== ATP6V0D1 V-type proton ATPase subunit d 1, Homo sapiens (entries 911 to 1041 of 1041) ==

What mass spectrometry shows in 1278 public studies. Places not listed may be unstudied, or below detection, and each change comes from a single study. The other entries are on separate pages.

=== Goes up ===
day 15 of differentiation vs day 0, wild type, in human LUHMES cells differentiated towards neurons in culture: 3.2-fold (n=3)
M1 macrophages vs monocytes, in monocyte-derived myeloid cells from healthy human blood donors vs monocytes from healthy human blood donors: 2.2-fold (n=3)
M2 macrophages vs monocytes, in monocyte-derived myeloid cells from healthy human blood donors vs monocytes from healthy human blood donors: 2-fold (n=3)
TGF-β1 (10 days) vs untreated, in human MCF10A cells: 1.4-fold (n=2)
FGF2 (24 h) vs control, in human MCF-7 breast cancer cells: 1.5-fold (n=3)
palbociclib (7 days) vs DMSO, in serum-containing medium, in human MDA-MB-231 breast cancer cells: 2-fold (n=2)
palbociclib (7 days) vs DMSO, serum-free medium for the last 24 h, in human MDA-MB-231 breast cancer cells: 1.9-fold (n=3)
CPYPP (10 µM, 24 h) vs untreated, in human MDA-MB-435 cells: 1.6-fold (n=2)
E14 (1 µM, 18 h) vs DMSO, in human MM.1S multiple myeloma cells: 1.5-fold (n=4)
interferon gamma (M1 polarisation) vs M-CSF-only control, in surface proteins of human monocyte-derived macrophages differentiated in culture from CD14+ blood monocytes: 2.3-fold (n=2)
differentiation time point 10 vs time point 1, in human iPSC-derived patterned motor neurons: 3.1-fold (n=2)
IGF1 supplementation vs none, day 3 of differentiation, in primary human myotubes differentiated in culture from skeletal muscle myoblasts in serum-free medium: 1.8-fold (n=4)
day 10 vs day 1 of differentiation, without IGF1, in primary human myotubes differentiated in culture from skeletal muscle myoblasts in serum-free medium: 3.4-fold (n=4)
day 10 vs day 1 of differentiation, with IGF1, in primary human myotubes differentiated in culture from skeletal muscle myoblasts in serum-free medium: 3.2-fold (n=4)
doxycycline-induced CDS2 knockout vs DMSO vehicle, in human OMM2.5 uveal melanoma cells expressing Cas9 with a doxycycline-inducible CDS2 sgRNA: 1.4-fold (n=3)
PRLX-93936 (500 nM, 10 h) vs DMSO, in human PANC-1 pancreatic cancer cells: 1.6-fold (n=3)
RMC-7977 (168 h) vs DMSO, in human PANC-1 pancreatic cancer cells: 1.7-fold (n=3)
JWJ-01-306 (5 days) vs DMSO, in human pancreatic ductal adenocarcinoma cells: 1.5-fold (n=3)
500 nM brequinar (7 days) vs DMSO, in human PaTu-8902 pancreatic cancer cells: 1.4-fold (n=3)
late-stage vs early-stage model, in bioprinted 3D vascularized placenta barrier tissue models made from primary human trophoblasts and stroma cells: 1.5-fold (n=3)
day 18 vs day 0 of neuronal induction, 3D culture, in human ReNcell neural stem cells differentiated into neurons: 1.5-fold (n=2)
FLCN knockout vs FLCN wild-type, in human RPTEC/TERT1 renal proximal tubular epithelial cells: 1.6-fold (n=3)
retinoic acid (7 days) vs vehicle, in human SH-SY5Y neuroblastoma cells: 1.8-fold (n=3)
differentiated vs undifferentiated, wild type, in human SH-SY5Y neuroblastoma cells: 1.8-fold (n=3)
FT671 vs DMSO, undifferentiated, in human SH-SY5Y neuroblastoma cells: 1.6-fold (n=3)
retinoic acid then retinoic acid plus TPA in 3% FBS for 6 days vs undifferentiated, in human SH-SY5Y neuroblastoma cells: 1.6-fold (n=3)
differentiation for 10 days vs undifferentiated, wild type, in human SH-SY5Y neuroblastoma cells: 1.9-fold (n=3)
2 days after wounding vs 1 day after wounding, in full-thickness skin biopsies from leg wounds of healthy older adults: 1.5-fold (n=14)
7 days after wounding vs 1 day after wounding, in full-thickness skin biopsies from leg wounds of healthy older adults: 1.7-fold (n=14)
Pladienolide B (1.5 nM, 48 h) vs untreated, in human SW620 colorectal adenocarcinoma cells: 1.6-fold (n=3)
day 60 vs day 40, in intact dorsal forebrain-enriched telencephalic organoids grown from human H9 embryonic stem cells: 1.4-fold (n=3)
day 90 vs day 60, in intact dorsal forebrain-enriched telencephalic organoids grown from human H9 embryonic stem cells: 1.3-fold (n=3)
20 nm ammonium gold nanoparticles (15 µg/mL, 24 h) vs untreated, in undifferentiated human THP-1 monocytic cells: 1.7-fold (n=3)
PMA-differentiated M0 macrophages vs undifferentiated THP-1 monocytes, in PMA-differentiated human THP-1 macrophages vs human THP-1 cells: 4.3-fold (n=3)
prostratin vs untreated, in human U1 promonocytic cells latently infected with HIV-1: 1.4-fold (n=3)
aging vs control, in human WI-38 fibroblast cells: 2.1-fold

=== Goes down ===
interferon alpha (500 U/mL, 16 h) vs untreated, in eGFP-expressing cells, in human A549 cells with doxycycline-induced expression of a V5-tagged protein: 1.8-fold (n=3)
TGS1 knockdown vs control shRNA, in human acute myeloid leukaemia cells: 1.6-fold (n=3)
EBV infection (7 days) vs uninfected, in primary B cells isolated from human peripheral blood and cultured: 1.4-fold (n=3)
EBV infection (14 days) vs uninfected, in primary B cells isolated from human peripheral blood and cultured: 1.3-fold (n=3)
prototypic OROV BeAn infection vs mock, in brain organoids derived from human induced pluripotent stem cells: 1.8-fold (n=3)
3D culture vs 2D culture, in human C3A hepatocellular carcinoma cells: 1.9-fold (n=3)
development group (neonates and infants) vs children and adults, in brain microvessels isolated from post-mortem human cortex: 2-fold (n=10)
invasive carcinoma vs FOXJ1-negative epithelium, in laser-microdissected epithelial cells from human fallopian tube lesions and high-grade serous carcinoma: 1.5-fold (n=6)
ATP5MG-tFT vs ILE-Deg-tFT expression, in human HEK293 Flp-In T-REx cells: 1.8-fold (n=4)
TSPAN2 overexpression vs CD63 overexpression, in extracellular vesicles from human HEK-293T cells: quantified only in CD63 (n=3)
LYSET knockout vs wild type, in lysosomes purified from human HEK293T cells: 2.5-fold (n=3)
HNF4A DNA-binding domain deletion vs wild type, at day 9, in hepatic progenitor cells (day 9 of differentiation) derived from human embryonic stem cells: 2.2-fold (n=4)
HNF4A DNA-binding domain deletion vs wild type, at day 16, in immature hepatocytes (day 16 of differentiation) derived from human embryonic stem cells: 1.9-fold (n=4)
iPSC 201B7 vs parental dermal fibroblasts, in human induced pluripotent stem cells 201B7 vs human dermal fibroblasts HDF1388 in culture: 2.5-fold (n=3)
chronic BRAF-inhibitor resistant vs parental, both DMSO-treated, in human K029A melanoma cells: 2.7-fold (n=3)
day 34 vs day 22 of differentiation, in kidney organoids differentiated from human induced pluripotent stem cells: 3-fold (n=3)
hepatocellular carcinoma vs intrahepatic cholangiocarcinoma on normal liver, in fresh-frozen tumour tissue from patients with liver or bile duct cancers: 2.8-fold (n=6)
MALAT1 knockdown vs negative control, in human LM3 hepatocellular carcinoma cells: 2.4-fold (n=3)
MDA-MB-231 triple-negative breast cancer cells vs non-tumorigenic MCF-10A cells, in human MDA-MB-231 breast cancer cells vs human MCF-10A breast epithelial cells: 1.5-fold (n=9)
100 nM crenolanib vs DMSO control, in extracellular vesicles secreted by human MOLM-14 acute myeloid leukemia cells: 1.5-fold (n=3)
10 nM crenolanib plus 50 nM HPI-1 vs DMSO control, in extracellular vesicles secreted by human MOLM-14 acute myeloid leukemia cells: 1.5-fold (n=3)
IFN-γ (24 h) vs no IFN-γ, both with PTP4A1 siRNA, in human NCI-H1944 lung adenocarcinoma cells: 1.3-fold (n=3)
12 h after enzymatic dissociation vs undissociated monolayer, in human induced pluripotent stem cell-derived retinal pigment epithelium monolayers: 1.3-fold (n=3)
48 h after enzymatic dissociation vs undissociated monolayer, in human induced pluripotent stem cell-derived retinal pigment epithelium monolayers: 1.5-fold (n=3)
KSFM vs MEM culture medium in RWPE-1 cells, in human RWPE-1 benign prostate epithelial cells: 1.5-fold (n=3)
periprosthetic joint infection vs non-infectious arthroplasty failure, in sonicate fluid from arthroplasty components removed at revision surgery from people: 2.1-fold (n=24)
4 days vs 0 min of differentiation, in human pluripotent stem cells differentiating into cerebral organoids: 1.3-fold (n=4)
CPSF6 knockdown vs non-silencing control, both at 39 °C, in human U-2 OS osteosarcoma cells: 1.6-fold (n=4)

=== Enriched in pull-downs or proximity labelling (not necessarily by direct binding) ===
TMEM192-HA Lyso-IP of wild type cells vs cells without HA tag, in anti-HA Lyso-IP from human ARPE19 cells: 4-fold (n=4)
Sid bait pull-down vs resin without bait, untreated cells, in Sid-bait resin pull-downs from human cultured cells: 35-fold (n=3)
CD47 pull-down vs control vector, in anti-HA pull-downs from human glioblastoma cells: 15-fold (n=3)
HA lysosome IP vs FLAG control IP, both mepazine-treated, in lysosome immunoprecipitates (LysoIP, HA-tagged) from patient-derived glioblastoma stem-like cells vs FLAG-tag control immunoprecipitates from patient-derived glioblastoma stem-like cells: quantified only in HA mepazine (n=4)
FLAG-ACAD11 pull-down vs empty vector control pull-down, in anti-FLAG pull-downs from human HEK293 cells: 2.3-fold (n=5)
wild-type HA-N-MYC pull-down vs control pull-down, in anti-HA pull-downs from human HEK293 cells: 2.2-fold (n=2)
EPHB6-BirA*-FLAG pull-down vs YFP-BirA*-FLAG control, in streptavidin pull-downs from human Flp-In T-REx HEK293 cells expressing BirA* fusion proteins, treated with tetracycline and biotin: quantified only in EPHB6 bait (n=3)
SLC12A6 pull-down vs GFP-SH control pull-down, in Strep-Tactin pull-downs from human HEK293 cells with doxycycline-induced tagged protein expression: quantified only in SLC12A6 bait (n=2)
EGFP-MAST1 truncation mast27 pull-down vs EGFP alone, in GFP-Trap pull-downs from human HEK293 cells overexpressing EGFP-tagged constructs: 84-fold (n=3)
EGFP-MAST1 truncation mast116 pull-down vs EGFP alone, in GFP-Trap pull-downs from human HEK293 cells overexpressing EGFP-tagged constructs: 85-fold (n=3)
EGFP-MAST1 truncation mast168 pull-down vs EGFP alone, in GFP-Trap pull-downs from human HEK293 cells overexpressing EGFP-tagged constructs: 83-fold (n=3)
TMEM192-3xHA vs TMEM192-2xFLAG IP, in parental cells, in lysosome immunoprecipitations from human 293T cells expressing tagged TMEM192: 9.1-fold (n=4)
TMEM192-3xHA vs TMEM192-2xFLAG IP, in TECPR2 mutant cells, in lysosome immunoprecipitations from human 293T cells expressing tagged TMEM192: 11-fold (n=4)
ARL6IP1 homodimer (V1-ARL6IP1/V2-ARL6IP1) pull-down vs Venus control, in GFP-Trap pull-downs from human HEK293T cells transiently expressing split-Venus constructs: quantified only in ARL6IP1 homodimer (n=3)
ARL6IP1-FAM134B heterodimer (V1-ARL6IP1/V2-FAM134B) pull-down vs Venus control, in GFP-Trap pull-downs from human HEK293T cells transiently expressing split-Venus constructs: quantified only in Heterodimer (n=3)
MCP-BEL1-VP16x2 pull-down vs unfused MCP pull-down, in anti-FLAG pull-downs from human HEK293T cells expressing dCas9 and a CXCR4-targeting gRNA: quantified only in BEL1-VP16x2 (n=4)
EPHA2-BirA*-FLAG BioID vs YFP-BirA*-FLAG control, in streptavidin pull-downs from human HEK293 T-REx cells expressing BirA*-FLAG fusions, induced with tetracycline and treated with biotin: quantified only in EPHA2 BioID (n=3)
PRICKLE2 miniTurboID vs miniTurboID alone, in streptavidin pull-downs of biotinylated proteins from human HEK293 T-REx cells expressing miniTurboID-V5: 4.5-fold (n=5)
PRICKLE3 miniTurboID vs miniTurboID alone, in streptavidin pull-downs of biotinylated proteins from human HEK293 T-REx cells expressing miniTurboID-V5: 4.8-fold (n=5)
anti-G9a pull-down vs control IgG pull-down, in immunoprecipitates from human induced pluripotent stem cells: quantified only in G9a IP (n=3, technical repeats)
STAT1-TurboID vs TurboID-GFP, no IFN-α2, in streptavidin pull-downs of biotinylated proteins from human MRC-5/hTERT lung fibroblasts expressing TurboID fusions: 4.7-fold (n=3)
MFN2 pull-down vs IgG control pull-down, in wild-type cells, in anti-MFN2 immunoprecipitations from human MShef11 embryonic stem cells vs anti-IgG control immunoprecipitations from human MShef11 embryonic stem cells: 2-fold (n=3)
StcE E447D pull-down vs unenriched lysate, in StcE E447D mucin pull-downs from human OVCAR-3 ovarian cancer cell lysate vs human OVCAR-3 ovarian cancer cell lysate: 14-fold (n=3)
LAMTOR1-GFP pull-down vs GFP alone, in USP32 wild-type cells, in GFP-Trap pull-downs from transfected human RPE-1 cells: 22-fold (n=3)
OB-b3 probe (1 µM) vs null probe (20 µM), in biotin-azide Neutravidin pull-downs of photo-crosslinked probe-labelled proteins from human SJSA-1 cells: quantified only in OB-b3 probe (n=4)
PP-2 probe (5 µM) vs null probe (20 µM), in biotin-azide Neutravidin pull-downs of photo-crosslinked probe-labelled proteins from human SJSA-1 cells: quantified only in PP-2 probe (n=4)
APEX2-ULK1-K46I vs APEX2 alone, both tethered to mitochondria, in APEX2 proximity-labelling streptavidin pull-downs from human U2OS Flp-In T-REx cells expressing mitochondria-anchored FRB-FIS1: 3.4-fold (n=3)
biotin-labelled surface pull-down vs no-biotin control, in surface-biotinylated proteins from human U-87 MG glioblastoma cells: quantified only in U87 biotin (n=3)
Rab3b-APEX2 pull-down vs NES-APEX2 pull-down, in streptavidin pull-downs of biotinylated proteins from human umbilical vein endothelial cells (HUVEC): 2.1-fold (n=3)

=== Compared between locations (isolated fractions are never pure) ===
embryonal carcinoma cells vs foreskin fibroblasts, in Homo sapiens: 1.7-fold lower (n=3)
late vs early endosomes, infected without amphotericin B, in Homo sapiens A549 cells: 4.5-fold higher (n=3)
primary adipocytes vs stromal vascular fraction, in Homo sapiens: 1.9-fold lower (n=7)
immune-enriched vs tumor-enriched cellular neighborhood, in archival FFPE triple-negative breast cancer tissue, laser-microdissected cellular neighborhoods: 2.1-fold higher (n=4)
P2 subpopulation vs unfractionated bulk sEVs, in Homo sapiens cardiac progenitor cells extracellular vesicles: 2.5-fold higher (n=4)
P1 vs P2 subpopulation, in small extracellular vesicles from human cardiac progenitor cell cultures, SEC-separated: 1.7-fold lower (n=4)
membrane/organelle fraction vs cytosol, resting cells, in Homo sapiens CD4+ T cells: 3.4-fold higher (n=3)
nucleus vs cytoplasm in mock-infected cells, in Homo sapiens cultured cells: 2.8-fold higher (n=4)
embryonic stem cells vs foreskin fibroblasts, in Homo sapiens: 4.3-fold lower (n=3)
FOXJ1-positive vs FOXJ1-negative epithelium, in laser-microdissected epithelial cells from human fallopian tube lesions and high-grade serous carcinoma: 1.6-fold higher (n=25)
fibroblasts vs iPSCs, in Homo sapiens: 2.3-fold higher (n=3)
foreskin fibroblasts vs H9 embryonic stem cells, in Homo sapiens: 1.7-fold higher (n=3)
foreskin fibroblasts vs HS980 embryonic stem cells, in Homo sapiens: 1.6-fold higher (n=3)
nuclear vs cytoplasmic fraction, mock-infected, in Homo sapiens foreskin fibroblasts: 16-fold higher (n=3)
tumor cell regions vs cancer-associated fibroblast regions, in Homo sapiens: 2.7-fold higher (n=3)
HBMEC/ciB vs hCMEC/D3 plasma membrane, in Homo sapiens plasma membrane: 1.5-fold lower (n=3)
HCT116 vs HCT15 cells, both with BSA vehicle, in Homo sapiens: 1.6-fold higher (n=6)
nuclear fraction vs cytoplasmic fraction, in Homo sapiens HEK293F cells: 2-fold higher (n=4)
microsomes vs cell lysate, in human HEK293T cells expressing cleavable epitope-tagged REEP5: 3.3-fold higher (n=3)
microsomes vs cell lysate, in human HEK293T cells expressing cleavable epitope-tagged SEC61b: 2.7-fold higher (n=3)
hepatic stellate cells vs hepatocytes, in Homo sapiens: 18-fold higher (n=3)
100,000 g pellet vs 10,000 g pellet, in extracellular vesicles from conditioned medium of human Jurkat cells: 2-fold higher (n=3)
KURAMOCHI vs OVSAHO cells, in Homo sapiens: 2-fold higher (n=6)
KURAMOCHI vs NIHOVCAR3 cells, in Homo sapiens: 2-fold higher (n=6)
low-density vs normal-density neutrophils, both after surgery, in Homo sapiens: 5.1-fold lower (n=4)
MoVes vs small EVs, in extracellular vesicles from human MDA-MB-231 breast cancer cells: 1.7-fold higher (n=3)
monocytes vs CD8+ T cells, in Homo sapiens: 24-fold higher (n=4)
hSYN1::dTomato+ neurons vs SOX2::EGFP+ progenitors at day 40, in Homo sapiens: 2.1-fold higher (n=3)
hSYN1::dTomato+ neurons vs SOX2::EGFP+ progenitors at day 60, in Homo sapiens: 1.7-fold higher (n=3)
hSYN1::dTomato+ neurons vs SOX2::EGFP+ progenitors at day 90, in Homo sapiens: 1.4-fold higher (n=3)
hSYN1::dTomato+ neurons vs SOX2::EGFP+ progenitors at day 120, in Homo sapiens: 1.4-fold higher (n=3)
islets vs exocrine tissue, non-pregnant, in Homo sapiens: 3.4-fold higher (n=6)
stroma vs tumor epithelium, in Homo sapiens: 1.9-fold lower (n=15)
large EVs vs small EVs, both from non-demented controls, in Homo sapiens prefrontal cortex: 3.9-fold lower (n=3, technical repeats)
whole adipose tissue vs stromal vascular fraction, in Homo sapiens: 2.1-fold lower (n=7)
white matter vs cortex in control brain, in laser-microdissected formalin-fixed post-mortem human brain tissue: 34-fold lower (n=3)

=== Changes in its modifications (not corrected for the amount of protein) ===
K343 ubiquitylation (GlyGly on lysine) (P61421): atrial fibrillation vs sinus rhythm, in left atrial appendage tissue of patients undergoing cardiac valve surgery: 1.8-fold higher (n=3)
K343 ubiquitination (GlyGly on lysine) (P61421): 3-IB-PP1 (15 min) vs DMSO, in human TMD8 B-cell lymphoma cells expressing analog-sensitive CSK-T266G: 2.9-fold higher (n=3)